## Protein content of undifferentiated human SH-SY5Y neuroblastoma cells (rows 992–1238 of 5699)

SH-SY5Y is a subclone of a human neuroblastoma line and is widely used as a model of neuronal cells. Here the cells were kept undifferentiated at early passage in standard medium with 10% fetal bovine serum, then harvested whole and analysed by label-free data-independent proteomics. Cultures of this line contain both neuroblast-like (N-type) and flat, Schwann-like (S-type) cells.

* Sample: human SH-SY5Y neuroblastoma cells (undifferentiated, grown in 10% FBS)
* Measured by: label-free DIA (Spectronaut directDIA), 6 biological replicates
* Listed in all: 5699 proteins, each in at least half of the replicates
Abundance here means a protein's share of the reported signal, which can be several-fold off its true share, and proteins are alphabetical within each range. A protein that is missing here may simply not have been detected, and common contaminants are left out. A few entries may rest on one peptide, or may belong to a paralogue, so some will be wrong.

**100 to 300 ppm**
* AAAS (Aladin) [Q9NRG9]
* ABAT (4-aminobutyrate aminotransferase, mitochondrial) [P80404]
* ACAT2 (Acetyl-CoA acetyltransferase, cytosolic) [Q9BWD1]
* ACOT1 (Acyl-coenzyme A thioesterase 1) [Q86TX2]
* ADPRS (ADP-ribosylhydrolase ARH3) [Q9NX46]
* AIFM1 (Apoptosis-inducing factor 1, mitochondrial) [O95831]
* AIMP1 (Aminoacyl tRNA synthase complex-interacting multifunctional protein 1) [Q12904]
* AKR7A2 (Aflatoxin B1 aldehyde reductase member 2) [O43488]
* ALCAM (CD166 antigen) [Q13740]
* AMPD2 (AMP deaminase 2) [Q01433]
* AP1B1 (AP-1 complex subunit beta-1) [Q10567]
* AP1M1 (AP-1 complex subunit mu-1) [Q9BXS5]
* AP2S1 (AP-2 complex subunit sigma) [P53680]
* ARF3/ARF1 (ADP-ribosylation factor 3) [P61204]
* ARF5 (ADP-ribosylation factor 5) [P84085]
* ASH2L (Set1/Ash2 histone methyltransferase complex subunit ASH2) [Q9UBL3]
* ATP5F1E/ATP5F1EP2 (ATP synthase F(1) complex subunit epsilon, mitochondrial) [P56381]
* ATP5PB (ATP synthase peripheral stalk subunit b, mitochondrial) [P24539]
* ATP5PF (ATP synthase peripheral stalk subunit F6, mitochondrial) [P18859]
* ATP6V0A1 (V-type proton ATPase 116 kDa subunit a 1) [Q93050]
* ATP6V1E1 (V-type proton ATPase subunit E 1) [P36543]
* BAG6 (Large proline-rich protein BAG6) [P46379]
* BLMH (Bleomycin hydrolase) [Q13867]
* BRD3 (Bromodomain-containing protein 3) [Q15059]
* CAPN2 (Calpain-2 catalytic subunit) [P17655]
* CARHSP1 (Calcium-regulated heat-stable protein 1) [Q9Y2V2]
* CD2BP2 (CD2 antigen cytoplasmic tail-binding protein 2) [O95400]
* CDK5 (Cyclin-dependent kinase 5) [Q00535]
* CDK6 (Cyclin-dependent kinase 6) [Q00534]
* CENPF (Centromere protein F) [P49454]
* CKS1B (Cyclin-dependent kinases regulatory subunit 1) [P61024]
* CLGN (Calmegin) [O14967]
* CLIC4 (Chloride intracellular channel protein 4) [Q9Y696]
* CLINT1 (Clathrin interactor 1) [Q14677]
* CNOT1 (CCR4-NOT transcription complex subunit 1) [A5YKK6]
* CNRIP1 (CB1 cannabinoid receptor-interacting protein 1) [Q96F85]
* COL15A1 (Collagen alpha-1(XV) chain) [P39059]
* COL3A1 (Collagen alpha-1(III) chain) [P02461]
* COPG1 (Coatomer subunit gamma-1) [Q9Y678]
* COPG2 (Coatomer subunit gamma-2) [Q9UBF2]
* COPZ1 (Coatomer subunit zeta-1) [P61923]
* CORO1B (Coronin-1B) [Q9BR76]
* CPPED1 (Serine/threonine-protein phosphatase CPPED1) [Q9BRF8]
* CRABP2 (Cellular retinoic acid-binding protein 2) [P29373]
* CRK (Adapter molecule crk) [P46108]
* CTNNA1 (Catenin alpha-1) [P35221]
* CUL4A (Cullin-4A) [Q13619]
* CYFIP1 (Cytoplasmic FMR1-interacting protein 1) [Q7L576]
* DAZAP1 (DAZ-associated protein 1) [Q96EP5]
* DCTN3 (Dynactin subunit 3) [O75935]
* DCXR (L-xylulose reductase) [Q7Z4W1]
* DDX18 (ATP-dependent RNA helicase DDX18) [Q9NVP1]
* DDX41 (Probable ATP-dependent RNA helicase DDX41) [Q9UJV9]
* DDX46 (Probable ATP-dependent RNA helicase DDX46) [Q7L014]
* DNM1 (Dynamin-1) [Q05193]
* DNPH1 (5-hydroxymethyl-dUMP N-hydrolase) [O43598]
* DPP3 (Dipeptidyl peptidase 3) [Q9NY33]
* DYNLL2 (Dynein light chain 2, cytoplasmic) [Q96FJ2]
* DYNLRB1 (Dynein light chain roadblock-type 1) [Q9NP97]
* EIF3G (Eukaryotic translation initiation factor 3 subunit G) [O75821]
* EIF3J (Eukaryotic translation initiation factor 3 subunit J) [O75822]
* EIF3L (Eukaryotic translation initiation factor 3 subunit L) [Q9Y262]
* EIF4G1 (Eukaryotic translation initiation factor 4 gamma 1) [E9PGM1]
* EIF4G2 (Eukaryotic translation initiation factor 4 gamma 2) [P78344]
* EIF5 (Eukaryotic translation initiation factor 5) [P55010]
* ELOB (Elongin-B) [Q15370]
* ENSA (Alpha-endosulfine) [O43768]
* ERLIN2 (Erlin-2) [O94905]
* ETF1 (Eukaryotic peptide chain release factor subunit 1) [P62495]
* EXOSC6 (Exosome complex component MTR3) [Q5RKV6]
* EZR (Ezrin) [P15311]
* FAF1 (FAS-associated factor 1) [Q9UNN5]
* FAM98B (Protein FAM98B) [Q52LJ0]
* FBXO39 (F-box only protein 39) [Q8N4B4]
* FIS1 (Mitochondrial fission 1 protein) [Q9Y3D6]
* FLNC (Filamin-C) [Q14315]
* FLOT2 (Flotillin-2) [Q14254]
* FTO (Alpha-ketoglutarate-dependent dioxygenase FTO) [Q9C0B1]
* G3BP2 (Ras GTPase-activating protein-binding protein 2) [Q9UN86]
* GATAD2B (Transcriptional repressor p66-beta) [Q8WXI9]
* GCN1 (Stalled ribosome sensor GCN1) [Q92616]
* GGH (Gamma-glutamyl hydrolase) [Q92820]
* GLB1 (Beta-galactosidase) [P16278]
* GMFB (Glia maturation factor beta) [P60983]
* GNA11 (Guanine nucleotide-binding protein subunit alpha-11) [P29992]
* GNAO1 (Guanine nucleotide-binding protein G(o) subunit alpha) [P09471]
* GRIPAP1 (GRIP1-associated protein 1) [Q4V328]
* GSPT1 (Eukaryotic peptide chain release factor GTP-binding subunit ERF3A) [P15170]
* GSTM3 (Glutathione S-transferase Mu 3) [P21266]
* H2AC20/H2AC18 (Histone H2A type 2-C) [Q16777]
* HDHD5 (Haloacid dehalogenase-like hydrolase domain-containing 5) [Q9BXW7]
* HEXB (Beta-hexosaminidase subunit beta) [P07686]
* HIBADH (3-hydroxyisobutyrate dehydrogenase, mitochondrial) [P31937]
* HIBCH (3-hydroxyisobutyryl-CoA hydrolase, mitochondrial) [Q6NVY1]
* HK2 (Hexokinase-2) [P52789]
* IDH3A (Isocitrate dehydrogenase [NAD] subunit alpha, mitochondrial) [P50213]
* IGF2BP3 (Insulin-like growth factor 2 mRNA-binding protein 3) [O00425]
* IGF2R (Cation-independent mannose-6-phosphate receptor) [P11717]
* KHDRBS3 (KH domain-containing, RNA-binding, signal transduction-associated protein 3) [O75525]
* KIF5B (Kinesin-1 heavy chain) [P33176]
* LAMTOR2 (Ragulator complex protein LAMTOR2) [Q9Y2Q5]
* LASP1 (LIM and SH3 domain protein 1) [Q14847]
* LDAH (Lipid droplet-associated hydrolase) [Q9H6V9]
* LIMA1 (LIM domain and actin-binding protein 1) [Q9UHB6]
* LIN7C (Protein lin-7 homolog C) [Q9NUP9]
* LMO7 (LIM domain only protein 7) [Q8WWI1]
* LRRC47 (Leucine-rich repeat-containing protein 47) [Q8N1G4]
* LUC7L2 (Putative RNA-binding protein Luc7-like 2) [Q9Y383]
* MACROD1 (ADP-ribose glycohydrolase MACROD1) [Q9BQ69]
* MCCC2 (Methylcrotonoyl-CoA carboxylase beta chain, mitochondrial) [Q9HCC0]
* MCM5 (DNA replication licensing factor MCM5) [P33992]
* MCRIP1 (Mapk-regulated corepressor-interacting protein 1) [C9JLW8]
* MCTS1 (Malignant T-cell-amplified sequence 1) [Q9ULC4]
* MLEC (Malectin) [Q14165]
* MRPL43 (Large ribosomal subunit protein mL43) [Q8N983]
* MRPS2 (Small ribosomal subunit protein uS2m) [Q9Y399]
* MRPS22 (Small ribosomal subunit protein mS22) [P82650]
* MRPS27 (Small ribosomal subunit protein mS27) [Q92552]
* MT-CO2 (Cytochrome c oxidase subunit 2) [P00403]
* MTX2 (Metaxin-2) [O75431]
* NAE1 (NEDD8-activating enzyme E1 regulatory subunit) [Q13564]
* NCBP2 (Nuclear cap-binding protein subunit 2) [P52298]
* NDRG3 (Protein NDRG3) [Q9UGV2]
* NDUFA10 (NADH dehydrogenase [ubiquinone] 1 alpha subcomplex subunit 10, mitochondrial) [O95299]
* NDUFAF3 (NADH dehydrogenase [ubiquinone] 1 alpha subcomplex assembly factor 3) [Q9BU61]
* NDUFS2 (NADH dehydrogenase [ubiquinone] iron-sulfur protein 2, mitochondrial) [O75306]
* NDUFV1 (NADH dehydrogenase [ubiquinone] flavoprotein 1, mitochondrial) [P49821]
* NIT2 (Omega-amidase NIT2) [Q9NQR4]
* NSUN2 (RNA cytosine C(5)-methyltransferase NSUN2) [Q08J23]
* NTPCR (Cancer-related nucleoside-triphosphatase) [Q9BSD7]
* NUCKS1 (Nuclear ubiquitous casein and cyclin-dependent kinase substrate 1) [Q9H1E3]
* NUDCD1 (NudC domain-containing protein 1) [Q96RS6]
* NUP133 (Nuclear pore complex protein Nup133) [Q8WUM0]
* NUP160 (Nuclear pore complex protein Nup160) [Q12769]
* NUP205 (Nuclear pore complex protein Nup205) [Q92621]
* NUP35 (Nucleoporin NUP35) [Q8NFH5]
* NUP54 (Nucleoporin p54) [Q7Z3B4]
* NUP85 (Nuclear pore complex protein Nup85) [Q9BW27]
* NUP88 (Nuclear pore complex protein Nup88) [Q99567]
* NXF1 (Nuclear RNA export factor 1) [Q9UBU9]
* PAIP1 (Polyadenylate-binding protein-interacting protein 1) [Q9H074]
* PAPSS1 (Bifunctional 3'-phosphoadenosine 5'-phosphosulfate synthase 1) [O43252]
* PBDC1 (Protein PBDC1) [Q9BVG4]
* PDCL3 (Phosducin-like protein 3) [Q9H2J4]
* PEA15 (Astrocytic phosphoprotein PEA-15) [Q15121]
* PFDN1 (Prefoldin subunit 1) [O60925]
* PFDN5 (Prefoldin subunit 5) [Q99471]
* PHOX2A (Paired mesoderm homeobox protein 2A) [O14813]
* PITPNB (Phosphatidylinositol transfer protein beta isoform) [P48739]
* PLBD2 (Putative phospholipase B-like 2) [Q8NHP8]
* PLP2 (Proteolipid protein 2) [Q04941]
* PLRG1 (Pleiotropic regulator 1) [O43660]
* PMM2 (Phosphomannomutase 2) [O15305]
* PMVK (Phosphomevalonate kinase) [Q15126]
* PNP (Purine nucleoside phosphorylase) [P00491]
* PNPT1 (Polyribonucleotide nucleotidyltransferase 1, mitochondrial) [Q8TCS8]
* POLR2C (DNA-directed RNA polymerase II subunit RPB3) [P19387]
* POLR2H (DNA-directed RNA polymerases I, II, and III subunit RPABC3) [P52434]
* PPAT (Amidophosphoribosyltransferase) [Q06203]
* PPIE (Peptidyl-prolyl cis-trans isomerase E) [Q9UNP9]
* PPM1B (Protein phosphatase 1B) [O75688]
* PPP1CA (Serine/threonine-protein phosphatase PP1-alpha catalytic subunit) [P62136]
* PPP1R7 (Protein phosphatase 1 regulatory subunit 7) [Q15435]
* PPP6C (Serine/threonine-protein phosphatase 6 catalytic subunit) [O00743]
* PPT1 (Palmitoyl-protein thioesterase 1) [P50897]
* PQBP1 (Polyglutamine-binding protein 1) [O60828]
* PRDX4 (Peroxiredoxin-4) [Q13162]
* PRMT5 (Protein arginine N-methyltransferase 5) [O14744]
* PRPF31 (U4/U6 small nuclear ribonucleoprotein Prp31) [Q8WWY3]
* PRPF38A (Pre-mRNA-splicing factor 38A) [Q8NAV1]
* PRPF4 (U4/U6 small nuclear ribonucleoprotein Prp4) [O43172]
* PRPF40A (Pre-mRNA-processing factor 40 homolog A) [O75400]
* PRPS1 (Ribose-phosphate pyrophosphokinase 1) [P60891]
* PSMD4 (26S proteasome non-ATPase regulatory subunit 4) [P55036]
* PSMD6 (26S proteasome non-ATPase regulatory subunit 6) [Q15008]
* PSME3 (Proteasome activator complex subunit 3) [P61289]
* PSPH (Phosphoserine phosphatase) [P78330]
* PWP2 (Periodic tryptophan protein 2 homolog) [Q15269]
* PYCR1 (Pyrroline-5-carboxylate reductase 1, mitochondrial) [P32322]
* QNG1 (Queuosine 5'-phosphate N-glycosylase/hydrolase) [Q5T6V5]
* RABL3 (Rab-like protein 3) [Q5HYI8]
* RAD23A (UV excision repair protein RAD23 homolog A) [P54725]
* RANBP2 (E3 SUMO-protein ligase RanBP2) [P49792]
* RBM10 (RNA-binding protein 10) [P98175]
* RBM12 (RNA-binding protein 12) [Q9NTZ6]
* RBM25 (RNA-binding protein 25) [P49756]
* RBM3 (RNA-binding protein 3) [P98179]
* RCN1 (Reticulocalbin-1) [Q15293]
* RNF126 (E3 ubiquitin-protein ligase RNF126) [Q9BV68]
* RPL10A (Large ribosomal subunit protein uL1) [P62906]
* RPL37A (Large ribosomal subunit protein eL43) [P61513]
* RPL38 (Large ribosomal subunit protein eL38) [P63173]
* RPN1 (Dolichyl-diphosphooligosaccharide--protein glycosyltransferase subunit 1) [P04843]
* RPS10-NUDT3 (RPS10-NUDT3 readthrough) [A0A1W2PQS6]
* RTRAF (RNA transcription, translation and transport factor protein) [Q9Y224]
* RUFY1 (RUN and FYVE domain-containing protein 1) [Q96T51]
* SAP18 (Histone deacetylase complex subunit SAP18) [O00422]
* SART1 (U4/U6.U5 tri-snRNP-associated protein 1) [O43290]
* SCCPDH (Saccharopine dehydrogenase-like oxidoreductase) [Q8NBX0]
* SEC13 (Protein SEC13 homolog) [P55735]
* SEC24A (Protein transport protein Sec24A) [O95486]
* SFXN3 (Sideroflexin-3) [Q9BWM7]
* SH3GL1 (Endophilin-A2) [Q99961]
* SLC25A24 (Mitochondrial adenyl nucleotide antiporter SLC25A24) [Q6NUK1]
* SLC25A5 (ADP/ATP translocase 2) [P05141]
* SMC1A (Structural maintenance of chromosomes protein 1A) [Q14683]
* SNRPD1 (Small nuclear ribonucleoprotein Sm D1) [P62314]
* SNX1 (Sorting nexin-1) [Q13596]
* SORD (Sorbitol dehydrogenase) [Q00796]
* SRSF10 (Serine/arginine-rich splicing factor 10) [O75494]
* STK24 (Serine/threonine-protein kinase 24) [Q9Y6E0]
* STMN2 (Stathmin-2) [Q93045]
* STON2 (Stonin-2) [Q8WXE9]
* STUB1 (E3 ubiquitin-protein ligase CHIP) [Q9UNE7]
* SUMF2 (Inactive C-alpha-formylglycine-generating enzyme 2) [Q8NBJ7]
* TBRG4 (FAST kinase domain-containing protein 4) [Q969Z0]
* TES (Testin) [Q9UGI8]
* TIAL1 (Nucleolysin TIAR) [Q01085]
* TIPRL (TIP41-like protein) [O75663]
* TMOD1 (Tropomodulin-1) [P28289]
* TMSB10 (Thymosin beta-10) [P63313]
* TNPO3 (Transportin-3) [Q9Y5L0]
* TPD52L2 (Tumor protein D54) [O43399]
* TSN (Translin) [Q15631]
* TTC28 (Tetratricopeptide repeat protein 28) [Q96AY4]
* TUBB2A (Tubulin beta-2A chain) [Q13885]
* TUBB6 (Tubulin beta-6 chain) [Q9BUF5]
* TUBG1 (Tubulin gamma-1 chain) [P23258]
* U2AF1 (Splicing factor U2AF 35 kDa subunit) [Q01081]
* UBE2L3 (Ubiquitin-conjugating enzyme E2 L3) [P68036]
* UBE2T (Ubiquitin-conjugating enzyme E2 T) [Q9NPD8]
* UBR4 (E3 ubiquitin-protein ligase UBR4) [Q5T4S7]
* UFC1 (Ubiquitin-fold modifier-conjugating enzyme 1) [Q9Y3C8]
* UGDH (UDP-glucose 6-dehydrogenase) [O60701]
* UMPS (Uridine 5'-monophosphate synthase) [P11172]
* UPF1 (Regulator of nonsense transcripts 1) [Q92900]
* UROD (Uroporphyrinogen decarboxylase) [P06132]
* USO1 (General vesicular transport factor p115) [O60763]
* USP10 (Ubiquitin carboxyl-terminal hydrolase 10) [Q14694]
* VPS16 (Vacuolar protein sorting-associated protein 16 homolog) [Q9H269]
* VPS29 (Vacuolar protein sorting-associated protein 29) [Q9UBQ0]
* VPS4B (Vacuolar protein sorting-associated protein 4B) [O75351]
* XPO5 (Exportin-5) [Q9HAV4]
* XRN2 (5'-3' exoribonuclease 2) [Q9H0D6]
* YKT6 (Synaptobrevin homolog YKT6) [O15498]
* ZRANB2 (Zinc finger Ran-binding domain-containing protein 2) [O95218]
* ZYX (Zyxin) [Q15942]